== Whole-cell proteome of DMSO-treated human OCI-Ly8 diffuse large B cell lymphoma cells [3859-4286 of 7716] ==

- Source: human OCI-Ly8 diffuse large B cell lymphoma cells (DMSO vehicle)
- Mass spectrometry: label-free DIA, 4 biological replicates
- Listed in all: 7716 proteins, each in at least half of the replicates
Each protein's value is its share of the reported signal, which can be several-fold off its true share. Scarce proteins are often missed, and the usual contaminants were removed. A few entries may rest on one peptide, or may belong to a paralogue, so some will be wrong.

- STXBP3, Syntaxin-binding protein 3 — 16 ppm
- LMF2, Lipase maturation factor 2 — 16 ppm
- MICOS13, MICOS complex subunit MIC13 — 16 ppm
- MAP4K5, Mitogen-activated protein kinase kinase kinase kinase 5 — 16 ppm
- RFK, Riboflavin kinase — 16 ppm
- ATP6AP2, Renin receptor — 16 ppm
- SPDL1, Protein Spindly — 16 ppm
- RBX1, E3 ubiquitin-protein ligase RBX1 — 16 ppm
- ZNF131, Zinc finger protein 131 — 16 ppm
- TFB2M, Dimethyladenosine transferase 2, mitochondrial — 16 ppm
- RNGTT, mRNA-capping enzyme — 16 ppm
- FAM98B, Protein FAM98B — 16 ppm
- IMPA2, Inositol monophosphatase 2 — 16 ppm
- ZNF609, Zinc finger protein 609 — 16 ppm
- NDUFA11, NADH dehydrogenase [ubiquinone] 1 alpha subcomplex subunit 11 — 16 ppm
- SMARCA2, SWI/SNF-related matrix-associated actin-dependent regulator of chromatin subfamily A member 2 — 16 ppm
- CRYZL1, Quinone oxidoreductase-like protein 1 — 16 ppm
- KIN, DNA/RNA-binding protein KIN17 — 16 ppm
- CSNK1G2, Casein kinase I isoform gamma-2 — 16 ppm
- WDR81, WD repeat-containing protein 81 — 16 ppm
- ENOSF1, Mitochondrial enolase superfamily member 1 — 16 ppm
- MOV10, Helicase MOV-10 — 16 ppm
- KLHL14, Kelch-like protein 14 — 16 ppm
- CCDC117, Coiled-coil domain-containing protein 117 — 16 ppm
- GALNT11, Polypeptide N-acetylgalactosaminyltransferase 11 — 16 ppm
- LCMT1, Leucine carboxyl methyltransferase 1 — 16 ppm
- BORCS6, BLOC-1-related complex subunit 6 — 16 ppm
- NSMCE3, Non-structural maintenance of chromosomes element 3 homolog — 16 ppm
- GDI1, Rab GDP dissociation inhibitor alpha — 16 ppm
- CXorf38, Uncharacterized protein CXorf38 — 16 ppm
- TRMT11, tRNA (guanine(10)-N(2))-methyltransferase TRMT11 — 16 ppm
- RNASEL, 2-5A-dependent ribonuclease — 16 ppm
- BUB1B, Mitotic checkpoint serine/threonine-protein kinase BUB1 beta — 16 ppm
- CABIN1, Calcineurin-binding protein cabin-1 — 16 ppm
- LXN, Latexin — 16 ppm
- BRAP, BRCA1-associated protein — 16 ppm
- OXR1, Oxidation resistance protein 1 — 16 ppm
- ESPL1, Separin — 16 ppm
- NCAPH2, Condensin-2 complex subunit H2 — 16 ppm
- TOX4, TOX high mobility group box family member 4 — 16 ppm
- KNL1, Outer kinetochore KNL1 complex subunit KNL1 — 16 ppm
- MYO1G, Unconventional myosin-Ig — 16 ppm
- CLIP1, CAP-Gly domain-containing linker protein 1 — 16 ppm
- COG8, Conserved oligomeric Golgi complex subunit 8 — 16 ppm
- FXR2, RNA-binding protein FXR2 — 16 ppm
- STX8, Syntaxin-8 — 16 ppm
- EEF1AKMT1, EEF1A lysine methyltransferase 1 — 16 ppm
- LEMD2, LEM domain-containing protein 2 — 16 ppm
- NRAS, GTPase NRas — 16 ppm
- KIFBP, KIF-binding protein — 16 ppm
- NDUFA5, NADH dehydrogenase [ubiquinone] 1 alpha subcomplex subunit 5 — 16 ppm
- ARIH2, E3 ubiquitin-protein ligase ARIH2 — 16 ppm
- NR2C2AP, Nuclear receptor 2C2-associated protein — 16 ppm
- TNIP1, TNFAIP3-interacting protein 1 — 16 ppm
- UAP1L1, UDP-N-acetylhexosamine pyrophosphorylase-like protein 1 — 16 ppm
- GLRX, Glutaredoxin-1 — 16 ppm
- SBNO1, Protein strawberry notch homolog 1 — 16 ppm
- APOO, MICOS complex subunit MIC26 — 16 ppm
- RACGAP1, Rac GTPase-activating protein 1 — 16 ppm
- PDCL, Phosducin-like protein — 16 ppm
- TOR3A, Torsin-3A — 16 ppm
- SERPINF1, Pigment epithelium-derived factor — 16 ppm
- HAUS3, HAUS augmin-like complex subunit 3 — 16 ppm
- DNAJC1, DnaJ homolog subfamily C member 1 — 16 ppm
- MTRES1, Mitochondrial transcription rescue factor 1 — 16 ppm
- OSBPL8, Oxysterol-binding protein-related protein 8 — 15 ppm
- HECTD3, E3 ubiquitin-protein ligase HECTD3 — 15 ppm
- RTN4IP1, NAD(P)H oxidoreductase RTN4IP1, mitochondrial — 15 ppm
- SLC35B2, Adenosine 3'-phospho 5'-phosphosulfate transporter 1 — 15 ppm
- TRIM32, E3 ubiquitin-protein ligase TRIM32 — 15 ppm
- FTO, Alpha-ketoglutarate-dependent dioxygenase FTO — 15 ppm
- ISOC2, Isochorismatase domain-containing protein 2 — 15 ppm
- GINS2, DNA replication complex GINS protein PSF2 — 15 ppm
- HAUS1, HAUS augmin-like complex subunit 1 — 15 ppm
- MT-ND5, NADH-ubiquinone oxidoreductase chain 5 — 15 ppm
- CHMP6, Charged multivesicular body protein 6 — 15 ppm
- PARP9, Protein mono-ADP-ribosyltransferase PARP9 — 15 ppm
- LEMD3, Inner nuclear membrane protein Man1 — 15 ppm
- SKIC2, Superkiller complex protein 2 — 15 ppm
- TRAPPC11, Trafficking protein particle complex subunit 11 — 15 ppm
- FNTA, Protein farnesyltransferase/geranylgeranyltransferase type-1 subunit alpha — 15 ppm
- INF2, Inverted formin-2 — 15 ppm
- NFATC3, Nuclear factor of activated T-cells, cytoplasmic 3 — 15 ppm
- TOPBP1, DNA topoisomerase 2-binding protein 1 — 15 ppm
- DCTN5, Dynactin subunit 5 — 15 ppm
- TRMT10A, tRNA methyltransferase 10 homolog A — 15 ppm
- AGPAT5, 1-acyl-sn-glycerol-3-phosphate acyltransferase epsilon — 15 ppm
- RDH14, Retinol dehydrogenase 14 — 15 ppm
- KCTD5, BTB/POZ domain-containing protein KCTD5 — 15 ppm
- GPCPD1, Glycerophosphocholine phosphodiesterase GPCPD1 — 15 ppm
- GOLPH3L, Golgi phosphoprotein 3-like — 15 ppm
- HSDL1, Inactive hydroxysteroid dehydrogenase-like protein 1 — 15 ppm
- BTBD2, BTB/POZ domain-containing protein 2 — 15 ppm
- WDR47, WD repeat-containing protein 47 — 15 ppm
- QRSL1, Glutamyl-tRNA(Gln) amidotransferase subunit A, mitochondrial — 15 ppm
- YRDC, Threonylcarbamoyl-AMP synthase — 15 ppm
- CUTA, Protein CutA — 15 ppm
- HRK, Activator of apoptosis harakiri — 15 ppm
- RNF14, E3 ubiquitin-protein ligase RNF14 — 15 ppm
- TBC1D22A, TBC1 domain family member 22A — 15 ppm
- PTPN2, Tyrosine-protein phosphatase non-receptor type 2 — 15 ppm
- MTM1, Myotubularin — 15 ppm
- DHX38, Pre-mRNA-splicing factor ATP-dependent RNA helicase PRP16 — 15 ppm
- RABL3, Rab-like protein 3 — 15 ppm
- KNTC1, Kinetochore-associated protein 1 — 15 ppm
- IBA57, Iron-sulfur cluster assembly factor IBA57, mitochondrial — 15 ppm
- BCL11A, BCL11 transcription factor A — 15 ppm
- RRAGA, Ras-related GTP-binding protein A — 15 ppm
- PRC1, Protein regulator of cytokinesis 1 — 15 ppm
- JADE3, Protein Jade-3 — 15 ppm
- EMC7, Endoplasmic reticulum membrane protein complex subunit 7 — 15 ppm
- TMEM9, Proton-transporting V-type ATPase complex assembly regulator TMEM9 — 15 ppm
- RRP36, Ribosomal RNA processing protein 36 homolog — 15 ppm
- WDR55, WD repeat-containing protein 55 — 15 ppm
- NDUFAF7, Protein arginine methyltransferase NDUFAF7, mitochondrial — 15 ppm
- MORC3, MORC family CW-type zinc finger protein 3 — 15 ppm
- RAB4A, Ras-related protein Rab-4A — 15 ppm
- FAM111A, Serine protease FAM111A — 15 ppm
- ZSCAN25, Zinc finger and SCAN domain-containing protein 25 — 15 ppm
- AMPD2, AMP deaminase 2 — 15 ppm
- BRD2, Bromodomain-containing protein 2 — 15 ppm
- BRAT1, Integrator complex assembly factor BRAT1 — 15 ppm
- WDR45B, WD repeat domain phosphoinositide-interacting protein 3 — 15 ppm
- NCOR1, Nuclear receptor corepressor 1 — 15 ppm
- LENG8, Leukocyte receptor cluster member 8 — 15 ppm
- DECR2, Peroxisomal 2,4-dienoyl-CoA reductase [(3E)-enoyl-CoA-producing] — 15 ppm
- CDK13, Cyclin-dependent kinase 13 — 15 ppm
- TMEM9B, Transmembrane protein 9B — 15 ppm
- CPTP, Ceramide-1-phosphate transfer protein — 15 ppm
- AATF, Protein AATF — 15 ppm
- CHAF1A, Chromatin assembly factor 1 subunit A — 15 ppm
- MALT1, Mucosa-associated lymphoid tissue lymphoma translocation protein 1 — 15 ppm
- ABCC11, ATP-binding cassette sub-family C member 11 — 15 ppm
- MT-CO1, Cytochrome c oxidase subunit 1 — 15 ppm
- SHCBP1, SHC SH2 domain-binding protein 1 — 15 ppm
- NRGN, Neurogranin — 15 ppm
- SUDS3, Sin3 histone deacetylase corepressor complex component SDS3 — 15 ppm
- AARS2, Alanine--tRNA ligase, mitochondrial — 15 ppm
- ACTN1, Alpha-actinin-1 — 15 ppm
- GTPBP3, 5-taurinomethyluridine-[tRNA] synthase subunit GTPB3, mitochondrial — 15 ppm
- MAPKAPK2, MAP kinase-activated protein kinase 2 — 15 ppm
- PUM2, Pumilio homolog 2 — 15 ppm
- HSPA13, Heat shock 70 kDa protein 13 — 15 ppm
- NABP2, SOSS complex subunit B1 — 15 ppm
- TRIP12, E3 ubiquitin-protein ligase TRIP12 — 15 ppm
- CHMP7, Charged multivesicular body protein 7 — 15 ppm
- COX6A1, Cytochrome c oxidase subunit 6A1, mitochondrial — 15 ppm
- WWP2, NEDD4-like E3 ubiquitin-protein ligase WWP2 — 15 ppm
- RFWD3, E3 ubiquitin-protein ligase RFWD3 — 15 ppm
- CPT1A, Carnitine O-palmitoyltransferase 1, liver isoform — 15 ppm
- RABEPK, Rab9 effector protein with kelch motifs — 15 ppm
- ACTR10, Actin-related protein 10 — 15 ppm
- MAP7D3, MAP7 domain-containing protein 3 — 15 ppm
- IKZF2, Zinc finger protein Helios — 15 ppm
- TGFBR2, TGF-beta receptor type-2 — 15 ppm
- SPINDOC, Spindlin interactor and repressor of chromatin-binding protein — 15 ppm
- RAD51AP1, RAD51-associated protein 1 — 15 ppm
- ZNF512, Zinc finger protein 512 — 15 ppm
- CYB561D2, Transmembrane reductase CYB561D2 — 15 ppm
- TRIM56, E3 ubiquitin-protein ligase TRIM56 — 15 ppm
- DHODH, Dihydroorotate dehydrogenase (quinone), mitochondrial — 15 ppm
- SNIP1, Smad nuclear-interacting protein 1 — 15 ppm
- DNAJC21, DnaJ homolog subfamily C member 21 — 15 ppm
- CCNH, Cyclin-H — 15 ppm
- TONSL, Tonsoku-like protein — 15 ppm
- STARD3NL, STARD3 N-terminal-like protein — 15 ppm
- SNX17, Sorting nexin-17 — 15 ppm
- NIBAN2, Protein Niban 2 — 15 ppm
- RABIF, Guanine nucleotide exchange factor MSS4 — 15 ppm
- ZNHIT6, Box C/D snoRNA protein 1 — 15 ppm
- SLC39A3, Zinc transporter ZIP3 — 15 ppm
- EXOC6, Exocyst complex component 6 — 15 ppm
- PNPLA6, Patatin-like phospholipase domain-containing protein 6 — 15 ppm
- ALG6, Dolichyl pyrophosphate Man9GlcNAc2 alpha-1,3-glucosyltransferase — 15 ppm
- GID8, Glucose-induced degradation protein 8 homolog — 15 ppm
- EHBP1L1, EH domain-binding protein 1-like protein 1 — 15 ppm
- NIPBL, Nipped-B-like protein — 15 ppm
- POFUT1, GDP-fucose protein O-fucosyltransferase 1 — 15 ppm
- STX6, Syntaxin-6 — 15 ppm
- AVL9, Late secretory pathway protein AVL9 homolog — 15 ppm
- DUSP3, Dual specificity protein phosphatase 3 — 15 ppm
- RBM19, Probable RNA-binding protein 19 — 15 ppm
- UBE3C, Ubiquitin-protein ligase E3C — 14 ppm
- TTI2, TELO2-interacting protein 2 — 14 ppm
- LRRC8A, Volume-regulated anion channel subunit LRRC8A — 14 ppm
- CCDC9, Coiled-coil domain-containing protein 9 — 14 ppm
- CDK5RAP3, CDK5 regulatory subunit-associated protein 3 — 14 ppm
- BPNT2, Golgi-resident adenosine 3',5'-bisphosphate 3'-phosphatase — 14 ppm
- PPP2R5E, Serine/threonine-protein phosphatase 2A 56 kDa regulatory subunit epsilon isoform — 14 ppm
- HDAC3, Histone deacetylase 3 — 14 ppm
- NMI, N-myc-interactor — 14 ppm
- KBTBD2, Kelch repeat and BTB domain-containing protein 2 — 14 ppm
- CARD8, Caspase recruitment domain-containing protein 8 — 14 ppm
- TRMT2A, tRNA (uracil-5-)-methyltransferase homolog A — 14 ppm
- ZBTB8OS, Protein archease — 14 ppm
- MPV17L2, Mpv17-like protein 2 — 14 ppm
- VKORC1L1, Vitamin K epoxide reductase complex subunit 1-like protein 1 — 14 ppm
- DPY19L1, Protein C-mannosyl-transferase DPY19L1 — 14 ppm
- ENO2, Gamma-enolase — 14 ppm
- EHMT2, Histone-lysine N-methyltransferase EHMT2 — 14 ppm
- VPS16, Vacuolar protein sorting-associated protein 16 homolog — 14 ppm
- TSG101, Tumor susceptibility gene 101 protein — 14 ppm
- CRACR2A, EF-hand calcium-binding domain-containing protein 4B — 14 ppm
- TMUB1, Transmembrane and ubiquitin-like domain-containing protein 1 — 14 ppm
- CHD2, Chromodomain-helicase-DNA-binding protein 2 — 14 ppm
- CRBN, Protein cereblon — 14 ppm
- EXOC7, Exocyst complex component 7 — 14 ppm
- NUDT16, U8 snoRNA-decapping enzyme — 14 ppm
- MYO9B, Unconventional myosin-IXb — 14 ppm
- DTL, Denticleless protein homolog — 14 ppm
- ALG1, Chitobiosyldiphosphodolichol beta-mannosyltransferase — 14 ppm
- KLC4, Kinesin light chain 4 — 14 ppm
- UBE2D2, Ubiquitin-conjugating enzyme E2 D2 — 14 ppm
- IKBIP, Inhibitor of nuclear factor kappa-B kinase-interacting protein — 14 ppm
- LDLR, Low-density lipoprotein receptor — 14 ppm
- KMT2A, Histone-lysine N-methyltransferase 2A — 14 ppm
- CLCC1, Chloride channel CLIC-like protein 1 — 14 ppm
- NPTN, Neuroplastin — 14 ppm
- RABEP1, Rab GTPase-binding effector protein 1 — 14 ppm
- ATP6V1D, V-type proton ATPase subunit D — 14 ppm
- CDC16, Cell division cycle protein 16 homolog — 14 ppm
- RAB30, Ras-related protein Rab-30 — 14 ppm
- NDUFS4, NADH dehydrogenase [ubiquinone] iron-sulfur protein 4, mitochondrial — 14 ppm
- NAA20, N-alpha-acetyltransferase 20 — 14 ppm
- IRAK4, Interleukin-1 receptor-associated kinase 4 — 14 ppm
- AGAP3, Arf-GAP with GTPase, ANK repeat and PH domain-containing protein 3 — 14 ppm
- PPIG, Peptidyl-prolyl cis-trans isomerase G — 14 ppm
- EXOSC1, Exosome complex component CSL4 — 14 ppm
- MNAT1, CDK-activating kinase assembly factor MAT1 — 14 ppm
- PFDN5, Prefoldin subunit 5 — 14 ppm
- WASH3P/WASH2P, Putative WAS protein family homolog 3 — 14 ppm
- MED27, Mediator of RNA polymerase II transcription subunit 27 — 14 ppm
- YJU2, Splicing factor YJU2 — 14 ppm
- FUCA1, Tissue alpha-L-fucosidase — 14 ppm
- KIF1B, Kinesin-like protein KIF1B — 14 ppm
- ZNHIT3, Zinc finger HIT domain-containing protein 3 — 14 ppm
- CREB1, Cyclic AMP-responsive element-binding protein 1 — 14 ppm
- USP19, Ubiquitin carboxyl-terminal hydrolase 19 — 14 ppm
- POGK, Pogo transposable element with KRAB domain — 14 ppm
- CARD19, Caspase recruitment domain-containing protein 19 — 14 ppm
- IQSEC1, IQ motif and SEC7 domain-containing protein 1 — 14 ppm
- PTK2, Focal adhesion kinase 1 — 14 ppm
- TBC1D10B, TBC1 domain family member 10B — 14 ppm
- NFXL1, NF-X1-type zinc finger protein NFXL1 — 14 ppm
- ABHD12, Lysophosphatidylserine lipase ABHD12 — 14 ppm
- MIS12, Protein MIS12 homolog — 14 ppm
- PTPN7, Tyrosine-protein phosphatase non-receptor type 7 — 14 ppm
- MED17, Mediator of RNA polymerase II transcription subunit 17 — 14 ppm
- PRDM15, PR domain zinc finger protein 15 — 14 ppm
- PIK3C2A, Phosphatidylinositol 4-phosphate 3-kinase C2 domain-containing subunit alpha — 14 ppm
- TFB1M, Dimethyladenosine transferase 1, mitochondrial — 14 ppm
- NADK2, NAD kinase 2, mitochondrial — 14 ppm
- LRWD1, Leucine-rich repeat and WD repeat-containing protein 1 — 14 ppm
- TLE3, Transducin-like enhancer protein 3 — 14 ppm
- SATB1, DNA-binding protein SATB1 — 14 ppm
- PPP2CB, Serine/threonine-protein phosphatase 2A catalytic subunit beta isoform — 14 ppm
- KDM4B, Lysine-specific demethylase 4B — 14 ppm
- PAIP1, Polyadenylate-binding protein-interacting protein 1 — 14 ppm
- GOLT1B, Vesicle transport protein GOT1B — 14 ppm
- MAPK9, Mitogen-activated protein kinase 9 — 14 ppm
- GBA1, Lysosomal acid glucosylceramidase — 14 ppm
- C9orf40, Uncharacterized protein C9orf40 — 14 ppm
- CLGN, Calmegin — 14 ppm
- MECP2, Methyl-CpG-binding protein 2 — 14 ppm
- ZNF593, Zinc finger protein 593 — 14 ppm
- TYSND1, Peroxisomal leader peptide-processing protease — 14 ppm
- THTPA, Thiamine-triphosphatase — 14 ppm
- PPP4C, Serine/threonine-protein phosphatase 4 catalytic subunit — 14 ppm
- COASY, Bifunctional coenzyme A synthase — 14 ppm
- HPCAL1, Hippocalcin-like protein 1 — 14 ppm
- QNG1, Queuosine 5'-phosphate N-glycosylase/hydrolase — 14 ppm
- TLE5, TLE family member 5 — 14 ppm
- PPIL4, Peptidyl-prolyl cis-trans isomerase-like 4 — 14 ppm
- FOCAD, Focadhesin — 14 ppm
- IFT27, Intraflagellar transport protein 27 homolog — 14 ppm
- POLR2G, DNA-directed RNA polymerase II subunit RPB7 — 14 ppm
- VPS37A, Vacuolar protein sorting-associated protein 37A — 14 ppm
- PPP2R5A, Serine/threonine-protein phosphatase 2A 56 kDa regulatory subunit alpha isoform — 14 ppm
- MYH14, Myosin-14 — 14 ppm
- TFEB, Transcription factor EB — 14 ppm
- LRRFIP2, Leucine-rich repeat flightless-interacting protein 2 — 14 ppm
- CLMN, Calmin — 14 ppm
- ATP6V0C, V-type proton ATPase 16 kDa proteolipid subunit c — 14 ppm
- DYNLRB1, Dynein light chain roadblock-type 1 — 14 ppm
- LIAS, Lipoyl synthase, mitochondrial — 14 ppm
- FDXR, NADPH:adrenodoxin oxidoreductase, mitochondrial — 14 ppm
- TBC1D24, TBC1 domain family member 24 — 14 ppm
- CFDP1, Craniofacial development protein 1 — 14 ppm
- MRPS10, Small ribosomal subunit protein uS10m — 14 ppm
- MED24, Mediator of RNA polymerase II transcription subunit 24 — 14 ppm
- PPCS, Phosphopantothenate--cysteine ligase — 14 ppm
- DAG1, Dystroglycan 1 — 14 ppm
- GLDC, Glycine dehydrogenase (decarboxylating), mitochondrial — 14 ppm
- MAGED1, Melanoma-associated antigen D1 — 14 ppm
- ANKRD28, Serine/threonine-protein phosphatase 6 regulatory ankyrin repeat subunit A — 13 ppm
- ACOT9, Acyl-coenzyme A thioesterase 9, mitochondrial — 13 ppm
- DYNC1LI2, Cytoplasmic dynein 1 light intermediate chain 2 — 13 ppm
- SLC25A32, Solute carrier family 25 member 32 — 13 ppm
- CEP97, Centrosomal protein of 97 kDa — 13 ppm
- UPF3B, Regulator of nonsense transcripts 3B — 13 ppm
- GEN1, Flap endonuclease GEN homolog 1 — 13 ppm
- RGS19, Regulator of G-protein signaling 19 — 13 ppm
- MTMR12, Myotubularin-related protein 12 — 13 ppm
- MAP3K4, Mitogen-activated protein kinase kinase kinase 4 — 13 ppm
- MON1B, Vacuolar fusion protein MON1 homolog B — 13 ppm
- NCOA7, Nuclear receptor coactivator 7 — 13 ppm
- CNIH4, Protein cornichon homolog 4 — 13 ppm
- PAK1, Serine/threonine-protein kinase PAK 1 — 13 ppm
- TLR9, Toll-like receptor 9 — 13 ppm
- TMEM14C, Transmembrane protein 14C — 13 ppm
- RPUSD2, Pseudouridylate synthase RPUSD2 — 13 ppm
- FOXK2, Forkhead box protein K2 — 13 ppm
- TIMM8B, Mitochondrial import inner membrane translocase subunit Tim8 B — 13 ppm
- SSR3, Translocon-associated protein subunit gamma — 13 ppm
- BRD8, Bromodomain-containing protein 8 — 13 ppm
- CTH, Cystathionine gamma-lyase — 13 ppm
- HMOX1, Heme oxygenase 1 — 13 ppm
- PTPRA, Receptor-type tyrosine-protein phosphatase alpha — 13 ppm
- EHD4, EH domain-containing protein 4 — 13 ppm
- CTU2, Cytoplasmic tRNA 2-thiolation protein 2 — 13 ppm
- ARHGAP18, Rho GTPase-activating protein 18 — 13 ppm
- FAM136A, Protein FAM136A — 13 ppm
- CYP26A1, Cytochrome P450 26A1 — 13 ppm
- TIMELESS, Protein timeless homolog — 13 ppm
- PIGS, GPI-anchor transamidase component PIGS — 13 ppm
- SNX30, Sorting nexin-30 — 13 ppm
- DOCK7, Dedicator of cytokinesis protein 7 — 13 ppm
- MGA, MAX gene-associated protein — 13 ppm
- ERCC6L, DNA excision repair protein ERCC-6-like — 13 ppm
- S1PR4, Sphingosine 1-phosphate receptor 4 — 13 ppm
- TPRKB, EKC/KEOPS complex subunit TPRKB — 13 ppm
- CD19, B-lymphocyte antigen CD19 — 13 ppm
- PLEKHF1, Pleckstrin homology domain-containing family F member 1 — 13 ppm
- GSTCD, Glutathione S-transferase C-terminal domain-containing protein — 13 ppm
- ZNF845, Zinc finger protein 845 — 13 ppm
- CDK8, Cyclin-dependent kinase 8 — 13 ppm
- NRF1, Nuclear respiratory factor 1 — 13 ppm
- ZNF185, Zinc finger protein 185 — 13 ppm
- SMARCD1, SWI/SNF-related matrix-associated actin-dependent regulator of chromatin subfamily D member 1 — 13 ppm
- METTL3, N(6)-adenosine-methyltransferase catalytic subunit METTL3 — 13 ppm
- TGFB1, Transforming growth factor beta-1 proprotein — 13 ppm
- CUSTOS, Protein CUSTOS — 13 ppm
- PMS2, Mismatch repair endonuclease PMS2 — 13 ppm
- RIOX1, Ribosomal oxygenase 1 — 13 ppm
- SFXN4, Sideroflexin-4 — 13 ppm
- USP25, Ubiquitin carboxyl-terminal hydrolase 25 — 13 ppm
- SUGP1, SURP and G-patch domain-containing protein 1 — 13 ppm
- MLYCD, Malonyl-CoA decarboxylase, mitochondrial — 13 ppm
- EXOSC3, Exosome complex component RRP40 — 13 ppm
- GNS, N-acetylglucosamine-6-sulfatase — 13 ppm
- RCN2, Reticulocalbin-2 — 13 ppm
- MRPL10, Large ribosomal subunit protein uL10m — 13 ppm
- MYO5A, Unconventional myosin-Va — 13 ppm
- IFT25, Intraflagellar transport protein 25 homolog — 13 ppm
- ZNF93, Zinc finger protein 93 — 13 ppm
- NCKIPSD, NCK-interacting protein with SH3 domain — 13 ppm
- NCSTN, Nicastrin — 13 ppm
- SPECC1L, Cytospin-A — 13 ppm
- PIGK, GPI-anchor transamidase — 13 ppm
- BUB1, Mitotic checkpoint serine/threonine-protein kinase BUB1 — 13 ppm
- ACSF2, Medium-chain acyl-CoA ligase ACSF2, mitochondrial — 13 ppm
- ZNF281, Zinc finger protein 281 — 13 ppm
- ZNRF2, E3 ubiquitin-protein ligase ZNRF2 — 13 ppm
- NAA35, N-alpha-acetyltransferase 35, NatC auxiliary subunit — 13 ppm
- VPS41, Vacuolar protein sorting-associated protein 41 homolog — 13 ppm
- PCYOX1L, Prenylcysteine oxidase 1-like — 13 ppm
- RFT1, Man(5)GlcNAc(2)-PP-dolichol translocation protein RFT1 — 13 ppm
- TUBB2A, Tubulin beta-2A chain — 13 ppm
- RWDD4, RWD domain-containing protein 4 — 13 ppm
- GSTM1, Glutathione S-transferase Mu 1 — 13 ppm
- MAK16, Protein MAK16 homolog — 13 ppm
- HMGCR, 3-hydroxy-3-methylglutaryl-coenzyme A reductase — 13 ppm
- FCGR2A, Low affinity immunoglobulin gamma Fc region receptor II-a — 13 ppm
- CYP20A1, Cytochrome P450 20A1 — 13 ppm
- ETHE1, Persulfide dioxygenase ETHE1, mitochondrial — 13 ppm
- CARMIL1, F-actin-uncapping protein LRRC16A — 13 ppm
- RPP38, Ribonuclease P protein subunit p38 — 13 ppm
- POLB, DNA polymerase beta — 13 ppm
- PREX1, Phosphatidylinositol 3,4,5-trisphosphate-dependent Rac exchanger 1 protein — 13 ppm
- PRKACB, cAMP-dependent protein kinase catalytic subunit beta — 13 ppm
- E2F4, Transcription factor E2F4 — 13 ppm
- ASCC2, Activating signal cointegrator 1 complex subunit 2 — 13 ppm
- GOLIM4, Golgi integral membrane protein 4 — 13 ppm
- TLK1, Serine/threonine-protein kinase tousled-like 1 — 13 ppm
- LPIN1, Phosphatidate phosphatase LPIN1 — 13 ppm
- INTS14, Integrator complex subunit 14 — 13 ppm
- PIK3R2, Phosphatidylinositol 3-kinase regulatory subunit beta — 13 ppm
- FNBP4, Formin-binding protein 4 — 13 ppm
- RLIG1, RNA ligase 1 — 13 ppm
- AKR1B10, Aldo-keto reductase family 1 member B10 — 13 ppm
- RUBCNL, Protein associated with UVRAG as autophagy enhancer — 13 ppm
- CDKAL1, Threonylcarbamoyladenosine tRNA methylthiotransferase — 13 ppm
- MDP1, Magnesium-dependent phosphatase 1 — 13 ppm
- ERCC3, General transcription and DNA repair factor IIH helicase/translocase subunit XPB — 13 ppm
- DMAP1, DNA methyltransferase 1-associated protein 1 — 13 ppm
- TAPT1, Transmembrane anterior posterior transformation protein 1 homolog — 13 ppm
- TM9SF3, Transmembrane 9 superfamily member 3 — 13 ppm
- GPS2, G protein pathway suppressor 2 — 13 ppm
- ZNHIT2, Zinc finger HIT domain-containing protein 2 — 13 ppm
- COPS7A, COP9 signalosome complex subunit 7a — 13 ppm
- TTK, Dual specificity protein kinase TTK — 13 ppm
- FGD3, FYVE, RhoGEF and PH domain-containing protein 3 — 13 ppm
- DCTN3, Dynactin subunit 3 — 13 ppm
- CUEDC2, CUE domain-containing protein 2 — 13 ppm
- FBXL18, F-box/LRR-repeat protein 18 — 13 ppm
- ATG101, Autophagy-related protein 101 — 13 ppm
- PIK3C2B, Phosphatidylinositol 4-phosphate 3-kinase C2 domain-containing subunit beta — 13 ppm
- BANK1, B-cell scaffold protein with ankyrin repeats — 13 ppm
- RPL26L1, Ribosomal protein uL24-like — 13 ppm
- CCDC93, Coiled-coil domain-containing protein 93 — 13 ppm
- ING4, Inhibitor of growth protein 4 — 13 ppm
- POLR2M, DNA-directed RNA polymerase II subunit GRINL1A — 13 ppm
- STK17B, Serine/threonine-protein kinase 17B — 13 ppm
- URI1, Unconventional prefoldin RPB5 interactor 1 — 13 ppm
- SPATS2, Spermatogenesis-associated serine-rich protein 2 — 13 ppm
- DHRS4, Dehydrogenase/reductase SDR family member 4 — 13 ppm
- METTL14, N(6)-adenosine-methyltransferase non-catalytic subunit METTL14 — 13 ppm
- TUBB6, Tubulin beta-6 chain — 13 ppm
- ERC1, ELKS/Rab6-interacting/CAST family member 1 — 13 ppm
- CDCA7, Cell division cycle-associated protein 7 — 13 ppm
- PFKFB2, 6-phosphofructo-2-kinase/fructose-2,6-bisphosphatase 2 — 13 ppm
- PARP10, Protein mono-ADP-ribosyltransferase PARP10 — 13 ppm
- MED8, Mediator of RNA polymerase II transcription subunit 8 — 13 ppm
- ZWILCH, Protein zwilch homolog — 13 ppm
- DGUOK, Deoxyguanosine kinase, mitochondrial — 13 ppm
- COQ6, Ubiquinone biosynthesis monooxygenase COQ6, mitochondrial — 13 ppm
- NAA30, N-alpha-acetyltransferase 30 — 13 ppm
- EGLN1, Egl nine homolog 1 — 12 ppm